# Mus musculus Zinc finger protein Gfi-1b (Gfi1b)

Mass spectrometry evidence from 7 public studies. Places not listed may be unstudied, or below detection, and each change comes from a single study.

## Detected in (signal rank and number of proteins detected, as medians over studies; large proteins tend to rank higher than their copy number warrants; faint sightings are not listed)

  preCFU-E bone marrow progenitors [no. 1200 of 4400 (1 study)]
  preMegE bone marrow progenitors [no. 1600 of 4200 (1 study)]
  spleen [no. 4300 of 8300 (2 studies, 4200 to 4400)]
  Ba/F3 cells [no. 3900 of 5700 (1 study)]

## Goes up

  splenic CD23+ B cells from mice, purified and stimulated in vitro; TLR9 ligand added vs none, in Rock1 knockout B cells stimulated with anti-IgM and anti-CD40: 1.4x (n=4)

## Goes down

  FACS-sorted blood progenitor cells from mice; GATA-2 -77 enhancer mutant vs wild type: 2.9x (n=3)
  spleen of C57BL/6J mice; 4 weeks vs 1 week of age: 2.7x (n=10)

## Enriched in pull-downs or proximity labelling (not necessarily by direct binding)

  anti-HA pull-downs from mouse B3 pre-B cells; HA-IKZF1 wild-type pull-down vs control cells pull-down: 23x (n=3)

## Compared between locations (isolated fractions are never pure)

  Mus musculus; preCFU-E vs preMegE, both wild type: 1.5x higher (n=3)

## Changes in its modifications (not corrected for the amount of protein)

  S187 phosphorylation (O70237): mouse Ba/F3 pro-B cells expressing JAK2; JAK2 V617F vs wild-type JAK2, both untreated: quantified only in V617F untreated (n=4)
  S286 and/or S289 phosphorylation (O70237): mouse Ba/F3 pro-B cells expressing JAK2; EPO vs untreated, wild-type JAK2: 2.6x higher (n=4)
  S93 phosphorylation (O70237): mouse Ba/F3 pro-B cells expressing JAK2; JAK2 V617F vs wild-type JAK2, both untreated: 2.4x higher (n=4)
  S93 phosphorylation (O70237): mouse Ba/F3 pro-B cells expressing JAK2; EPO vs untreated, wild-type JAK2: 1.6x higher (n=4)
  S98 phosphorylation (O70237): mouse Ba/F3 pro-B cells expressing JAK2; JAK2 V617F vs wild-type JAK2, both untreated: 2.4x higher (n=4)
  S98 phosphorylation (O70237): mouse Ba/F3 pro-B cells expressing JAK2; EPO vs untreated, wild-type JAK2: 1.6x higher (n=4)